Rattus norvegicus Gldc Glycine cleavage system P protein [A0A0G2JUZ5]

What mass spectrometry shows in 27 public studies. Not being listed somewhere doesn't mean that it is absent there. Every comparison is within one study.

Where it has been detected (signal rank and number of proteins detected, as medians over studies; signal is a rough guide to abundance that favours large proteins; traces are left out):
kidney tubules: rank 480 of 5900 (1 study)
glomerulus: rank 740 of 6200 (1 study)
heart primordium: rank 830 of 7200 (1 study)
liver: rank 620 of 3300 (6 studies, 110 to 1400)
kidney: rank 790 of 5100 (3 studies, 550 to 1000)
cortical neurons: rank 960 of 4700 (1 study)
frontal cortex: rank 1200 of 4800 (1 study)
liver microtissues: rank 610 of 880 (1 study)
neurointermediate lobe of pituitary: rank 2100 of 7400 (2 studies, 1700 to 2500)
hippocampus: rank 2500 of 6400 (4 studies, 1900 to 3100)
medial amygdala: rank 2200 of 4500 (1 study)
oligodendrocyte precursor cells: rank 2100 of 3400 (1 study)
R28 cells: rank 2800 of 4200 (1 study)
cerebellum molecular layer: rank 3200 of 5100 (1 study)
nucleus accumbens: rank 3400 of 5900 (2 studies, 2800 to 4000)
primitive heart tube: rank 4100 of 7100 (1 study)

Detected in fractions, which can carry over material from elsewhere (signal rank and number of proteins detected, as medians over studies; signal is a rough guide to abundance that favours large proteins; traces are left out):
hippocampus, synaptoneurosomes: rank 1000 of 3800 (1 study)
liver, microsomes: rank 1500 of 5400 (1 study)

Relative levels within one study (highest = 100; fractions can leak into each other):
kidney 100

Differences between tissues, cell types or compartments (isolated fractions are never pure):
Rattus norvegicus; kidney vs liver: 1.5-fold higher (n=3)
Rattus norvegicus; tubules vs glomeruli, after ex vivo perifusion: 2.2-fold higher (n=3)
Rattus norvegicus; lung vs kidney: quantified only in kidney (n=4)
Rattus norvegicus; testis vs kidney: quantified only in kidney (n=4)